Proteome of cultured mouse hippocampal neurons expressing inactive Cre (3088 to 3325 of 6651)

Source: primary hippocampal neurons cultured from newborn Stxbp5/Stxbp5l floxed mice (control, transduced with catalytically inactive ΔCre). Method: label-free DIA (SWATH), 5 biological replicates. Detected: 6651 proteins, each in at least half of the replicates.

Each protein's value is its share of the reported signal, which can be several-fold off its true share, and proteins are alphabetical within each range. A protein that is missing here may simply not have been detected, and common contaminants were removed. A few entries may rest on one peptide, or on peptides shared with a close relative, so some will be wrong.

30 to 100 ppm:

| gene name | name |
| --- | --- |
| 5031410I06Rik | Takusan domain-containing protein |
| Aamdc | Mth938 domain-containing protein |
| Aamp | WD_REPEATS_REGION domain-containing protein |
| Abcf2 | ATP-binding cassette sub-family F member 2 |
| Abraxas2 | BRISC complex subunit Abraxas 2 |
| Actn2 | Alpha-actinin-2 |
| Adam11 | Disintegrin and metalloproteinase domain-containing protein 11 |
| Adck1 | AarF domain-containing protein kinase 1 |
| Adcy3 | Adenylate cyclase type 3 |
| Adrm1 | Proteasomal ubiquitin receptor ADRM1 |
| Agfg2 | Arf-GAP domain and FG repeat-containing protein 2 |
| Alg5 | Dolichyl-phosphate beta-glucosyltransferase |
| Ankrd17 | Ankyrin repeat domain-containing protein 17 |
| Arfgap3 | ADP-ribosylation factor GTPase-activating protein 3 |
| Arfgef1 | Brefeldin A-inhibited guanine nucleotide-exchange protein 1 |
| Arfgef3 | Brefeldin A-inhibited guanine nucleotide-exchange protein 3 |
| Arhgap19 | Rho GTPase-activating protein 19 |
| Arhgap23 | Rho GTPase-activating protein 23 |
| Arhgap24 | Rho GTPase-activating protein 24 |
| Arhgef26 | Rho guanine nucleotide exchange factor (GEF) 26 |
| Arhgef9 | Rho guanine nucleotide exchange factor 9 |
| Arl5c/Arl5a/Arl5b | ADP-ribosylation factor-like protein 5C |
| Arl6 | ADP-ribosylation factor-like protein 6 |
| Aven | Cell death regulator Aven |
| Bag5 | BAG family molecular chaperone regulator 5 |
| Bak1 | Bcl-2 homologous antagonist/killer |
| Basp1 | Brain acid soluble protein 1 |
| Bcr | Breakpoint cluster region protein |
| Braf/Raf1 | Serine/threonine-protein kinase B-raf |
| C3 | Complement C3 |
| Cand2 | Cullin-associated NEDD8-dissociated protein 2 |
| Carhsp1 | Calcium-regulated heat stable protein 1 |
| Cbx1 | Chromobox protein homolog 1 |
| Ccdc93 | Coiled-coil domain-containing protein 93 |
| Cdc123 | Translation initiation factor eIF2 assembly protein |
| Cdk14 | Cyclin-dependent kinase 14 |
| Cdk9 | Cyclin-dependent kinase 9 |
| Cfap418 | Cilia- and flagella-associated protein 418 |
| Chd9 | Chromodomain-helicase-DNA-binding protein 9 |
| Chpt1 | Cholinephosphotransferase 1 |
| Clpb | Mitochondrial disaggregase |
| Clptm1 | Putative lipid scramblase CLPTM1 |
| Clstn1 | Calsyntenin-1 |
| Clybl | Citramalyl-CoA lyase, mitochondrial |
| Cntfr | Ciliary neurotrophic factor receptor subunit alpha |
| Cog2 | Conserved oligomeric Golgi complex subunit 2 |
| Cog6 | Conserved oligomeric Golgi complex subunit 6 |
| Cog8 | Conserved oligomeric Golgi complex subunit 8 |
| Cops7b | COP9 signalosome complex subunit 7b |
| Cpsf3 | Cleavage and polyadenylation specificity factor subunit 3 |
| Cpsf7 | Cleavage and polyadenylation specificity factor subunit 7 |
| Csnk1g1/Csnk1g2/Csnk1g3 | Casein kinase I isoform gamma-1 |
| Csrp2 | Cysteine and glycine-rich protein 2 |
| Ctps2 | CTP synthase 2 |
| Cul4a | Cullin-4A |
| D430041D05Rik | RIKEN cDNA D430041D05 gene |
| Ddhd1 | Phospholipase DDHD1 |
| Dgki | Diacylglycerol kinase iota |
| Dhx29 | ATP-dependent RNA helicase DHX29 |
| Dkc1 | H/ACA ribonucleoprotein complex subunit DKC1 |
| Efr3b | Protein EFR3 homolog B |
| Ehbp1 | EH domain-binding protein 1 |
| Eif2ak2 | Interferon-induced, double-stranded RNA-activated protein kinase |
| Elmod1 | ELMO domain-containing protein 1 |
| Esyt2 | Extended synaptotagmin-2 |
| Evi5l | Rab-GAP TBC domain-containing protein |
| Faah | Fatty-acid amide hydrolase 1 |
| Faim | Fas apoptotic inhibitory molecule 1 |
| Fhip1b | FHF complex subunit HOOK-interacting protein 1B |
| Gabra5 | Gamma-aminobutyric acid receptor subunit alpha-5 |
| Galnt17 | Polypeptide N-acetylgalactosaminyltransferase 17 |
| Gfod2 | Glucose-fructose oxidoreductase domain-containing protein 2 |
| Ggh | Gamma-glutamyl hydrolase |
| Gpr107 | Protein GPR107 |
| Gpx8 | Probable glutathione peroxidase 8 |
| Grb14 | Growth factor receptor-bound protein 14 |
| Grcc10 | Protein C10 |
| Gstm2/Gstm4 | Glutathione S-transferase Mu 2 |
| Gucy1b1 | Guanylate cyclase soluble subunit beta-1 |
| Gusb | Beta-glucuronidase |
| Gys1 | Glycogen [starch] synthase, muscle |
| Hars2 | Histidine--tRNA ligase, mitochondrial |
| Hgh1 | Protein HGH1 homolog |
| Hmox1 | Heme oxygenase 1 |
| Hspa14 | Heat shock 70 kDa protein 14 |
| Htra4/Htra2 | Serine protease HTRA4 |
| Hycc1 | Hyccin |
| Ids | Iduronate 2-sulfatase |
| Ik | Protein Red |
| Impdh1 | Inosine-5'-monophosphate dehydrogenase 1 |
| Iqcb1 | IQ calmodulin-binding motif-containing protein 1 |
| Irgm1 | Immunity-related GTPase family M protein 1 |
| Iscu | Iron-sulfur cluster assembly enzyme ISCU |
| Jak1 | Tyrosine-protein kinase JAK1 |
| Kcnma1 | Calcium-activated potassium channel subunit alpha-1 |
| Kcnq2 | Potassium voltage-gated channel subfamily KQT member 2 |
| Lingo2/Lingo1 | Leucine-rich repeat and immunoglobulin-like domain-containing nogo receptor-interacting protein 2 |
| Lpcat1 | Lysophosphatidylcholine acyltransferase 1 |
| Lrfn1 | Leucine-rich repeat and fibronectin type III domain-containing protein 1 |
| Lrsam1 | E3 ubiquitin-protein ligase LRSAM1 |
| Luc7l2 | Putative RNA-binding protein Luc7-like 2 |
| Lyrm4 | LYR motif-containing protein 4 |
| Lysmd1 | LysM and putative peptidoglycan-binding domain-containing protein 1 |
| Man2b1 | Lysosomal alpha-mannosidase |
| Map7d2 | MAP7 domain-containing protein 2 |
| Marchf5 | E3 ubiquitin-protein ligase MARCHF5 |
| Mark2 | Serine/threonine-protein kinase MARK2 |
| Mink1 | Misshapen-like kinase 1 |
| Mios | GATOR2 complex protein MIOS |
| Mlycd | Malonyl-CoA decarboxylase, mitochondrial |
| Mms19 | MMS19 nucleotide excision repair protein homolog |
| Mob2 | MOB kinase activator 2 |
| Mrpl1 | Large ribosomal subunit protein uL1m |
| Mrpl16 | Large ribosomal subunit protein uL16m |
| Mrpl39 | Large ribosomal subunit protein mL39 |
| Mrpl44 | Large ribosomal subunit protein mL44 |
| Mrpl46 | Large ribosomal subunit protein mL46 |
| Mrps24 | Small ribosomal subunit protein uS3m |
| Mrps25 | Small ribosomal subunit protein mS25 |
| Msra | Mitochondrial peptide methionine sulfoxide reductase |
| Mtmr6 | Phosphatidylinositol-3,5-bisphosphate 3-phosphatase MTMR6 |
| Mtmr7 | Phosphatidylinositol-3-phosphate phosphatase MTMR7 |
| Naa25 | N-alpha-acetyltransferase 25, NatB auxiliary subunit |
| Nadk2 | NAD kinase 2, mitochondrial |
| Naglu | Alpha-N-acetylglucosaminidase |
| Ndel1 | Nuclear distribution protein nudE-like 1 |
| Ndufa5 | NADH dehydrogenase [ubiquinone] 1 alpha subcomplex subunit 5 |
| Ndufa6 | NADH dehydrogenase [ubiquinone] 1 alpha subcomplex subunit 6 |
| Ndufa7 | NADH dehydrogenase [ubiquinone] 1 alpha subcomplex subunit 7 |
| Ndufaf2 | NADH dehydrogenase [ubiquinone] 1 alpha subcomplex assembly factor 2 |
| Ndufb4 | NADH dehydrogenase [ubiquinone] 1 beta subcomplex subunit 4 |
| Nek7 | Serine/threonine-protein kinase Nek7 |
| Nek9 | Serine/threonine-protein kinase Nek9 |
| Nos1ap | Carboxyl-terminal PDZ ligand of neuronal nitric oxide synthase protein |
| Nr2f2/Nr2f1 | COUP transcription factor 2 |
| Nsmce3 | Non-structural maintenance of chromosomes element 3 homolog |
| Nup54 | Nuclear pore complex protein Nup54 |
| Opa3 | Optic atrophy 3 protein homolog |
| Oxa1l | Mitochondrial inner membrane protein OXA1L |
| Paox | Peroxisomal N(1)-acetyl-spermine/spermidine oxidase |
| Pbxip1 | Pre-B-cell leukemia transcription factor-interacting protein 1 |
| Pcdh9 | Protocadherin 9 |
| Pdcd4 | Programmed cell death protein 4 |
| Pfdn5 | Prefoldin subunit 5 |
| Pggt1b | Geranylgeranyl transferase type-1 subunit beta |
| Pgm2 | Phosphopentomutase |
| Pgs1 | CDP-diacylglycerol--glycerol-3-phosphate 3-phosphatidyltransferase, mitochondrial |
| Phlda3 | Pleckstrin homology-like domain family A member 3 |
| Phyhd1 | Phytanoyl-CoA dioxygenase domain-containing protein 1 |
| Pik3r1 | Phosphatidylinositol 3-kinase regulatory subunit alpha |
| Pip4p1 | Type 1 phosphatidylinositol 4,5-bisphosphate 4-phosphatase |
| Plrg1 | Pleiotropic regulator 1 |
| Pnmal2 | PNMA-like 2 |
| Poglut3 | Protein O-glucosyltransferase 3 |
| Polr1c | DNA-directed RNA polymerases I and III subunit RPAC1 |
| Porcn | Protein-serine O-palmitoleoyltransferase porcupine |
| Ppp6r1 | Serine/threonine-protein phosphatase 6 regulatory subunit 1 |
| Ppp6r3 | Serine/threonine-protein phosphatase 6 regulatory subunit 3 |
| Prp4k | Serine/threonine-protein kinase PRP4 homolog |
| Prrc2c | Protein PRRC2C |
| Psmb8 | Proteasome subunit beta type-8 |
| Ptcd3 | Small ribosomal subunit protein mS39 |
| Ptgr2 | Prostaglandin reductase 2 |
| Ptgr3 | Prostaglandin reductase-3 |
| Rab11a | Ras-related protein Rab-11A |
| Rab29 | Ras-related protein Rab-7L1 |
| Rab30 | Ras-related protein Rab-30 |
| Rab3gap2 | Rab3 GTPase-activating protein non-catalytic subunit |
| Raph1 | Ras association (RalGDS/AF-6) and pleckstrin homology domains 1 |
| Rbsn | Rabenosyn-5 |
| Rcan1 | Calcipressin-1 |
| Rcc1 | Regulator of chromosome condensation |
| Rnf126 | E3 ubiquitin-protein ligase RNF126 |
| Rnps1 | RNA-binding protein with serine-rich domain 1 |
| Scrib | Protein scribble homolog |
| Sdr39u1 | Epimerase family protein SDR39U1 |
| Sec14l2 | SEC14-like protein 2 |
| Sh2b1 | SH2B adapter protein 1 |
| Sigmar1 | Sigma non-opioid intracellular receptor 1 |
| Slc24a4 | Sodium/potassium/calcium exchanger 4 |
| Slc25a33/Slc25a36 | Solute carrier family 25 member 33 |
| Slc30a9 | Proton-coupled zinc antiporter SLC30A9, mitochondrial |
| Slc39a11 | Zinc transporter ZIP11 |
| Slc7a1 | High affinity cationic amino acid transporter 1 |
| Slc7a2 | Cationic amino acid transporter 2 |
| Slc9a7 | Sodium/hydrogen exchanger 7 |
| Smc3 | Structural maintenance of chromosomes protein 3 |
| Snx9 | Sorting nexin-9 |
| Spin1 | Spindlin-1 |
| Spire1 | Protein spire homolog 1 |
| Spryd4 | SPRY domain-containing protein 4 |
| Stard7 | StAR-related lipid transfer protein 7, mitochondrial |
| Supt5h | Transcription elongation factor SPT5 |
| Supv3l1 | ATP-dependent RNA helicase SUPV3L1, mitochondrial |
| Swap70 | Switch-associated protein 70 |
| Synj2bp | Synaptojanin-2-binding protein |
| Syvn1 | E3 ubiquitin-protein ligase synoviolin |
| Tamm41 | Phosphatidate cytidylyltransferase, mitochondrial |
| Tbc1d22a | TBC1 domain family member 22A |
| Tbc1d22b | Rab-GAP TBC domain-containing protein |
| Tgm2 | Protein-glutamine gamma-glutamyltransferase 2 |
| Thrap3 | Thyroid hormone receptor-associated protein 3 |
| Thtpa | Thiamine-triphosphatase |
| Thumpd1 | THUMP domain-containing protein 1 |
| Tigar | Fructose-2,6-bisphosphatase TIGAR |
| Tk2 | Thymidine kinase 2, mitochondrial |
| Tm7sf3 | Transmembrane 7 superfamily member 3 |
| Tmem106b | Transmembrane protein 106B |
| Tmem167a | Protein kish-A |
| Tmem181a | Transmembrane protein 181A |
| Tmem263 | Transmembrane protein 263 |
| Tra2a | Transformer-2 protein homolog alpha |
| Traf3 | TNF receptor-associated factor 3 |
| Tram1 | Translocating chain-associated membrane protein 1 |
| Trappc11 | Trafficking protein particle complex subunit 11 |
| Trappc2l | Trafficking protein particle complex subunit 2-like protein |
| Trim11 | E3 ubiquitin-protein ligase TRIM11 |
| Ttc7b | Tetratricopeptide repeat protein 7B |
| Ttc9 | Tetratricopeptide repeat protein 9A |
| Tubgcp3 | Gamma-tubulin complex component 3 |
| Txnrd2 | Thioredoxin reductase 2, mitochondrial |
| Ube2i | SUMO-conjugating enzyme UBC9 |
| Ube2q1 | Ubiquitin-conjugating enzyme E2 Q1 |
| Ubr4 | E3 ubiquitin-protein ligase UBR4 |
| Uck1/Uck2 | Uridine-cytidine kinase 1 |
| Ufsp2 | Ufm1-specific protease 2 |
| Umps | Uridine 5'-monophosphate synthase |
| Vps8 | Vacuolar protein sorting-associated protein 8 homolog |
| Wasf3 | Actin-binding protein WASF3 |
| Washc4 | WASH complex subunit 4 |
| Washc5 | WASH complex subunit 5 |
| Wdr45b | WD repeat domain phosphoinositide-interacting protein 3 |
| Wdr48 | WD repeat-containing protein 48 |
| Wdr82 | WD repeat-containing protein 82 |
| Wls | Protein wntless homolog |
| Yipf5 | Protein YIPF5 |
| Ythdf3 | YTH domain-containing family protein 3 |
| Zpr1 | Zinc finger protein ZPR1 |